Title: PBANKA_0515500 protein phosphatase inhibitor 3, putative, Plasmodium berghei

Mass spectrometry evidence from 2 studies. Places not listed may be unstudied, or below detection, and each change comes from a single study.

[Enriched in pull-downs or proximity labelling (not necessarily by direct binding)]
mCherry-PP1c pull-down vs wild-type control pull-down, in anti-RFP pull-downs from Plasmodium berghei ANKA gametocytes: quantified only in gametocyte PP1c (n=5)
tagged PbLRR1 pull-down vs parental control pull-down, in immunoprecipitates from Plasmodium berghei ANKA parasites: quantified only in LRR1 bait (n=3)
mCherry-PP1c pull-down vs wild-type control pull-down, in anti-RFP pull-downs from Plasmodium berghei ANKA schizonts: quantified only in schizont PP1c (n=5)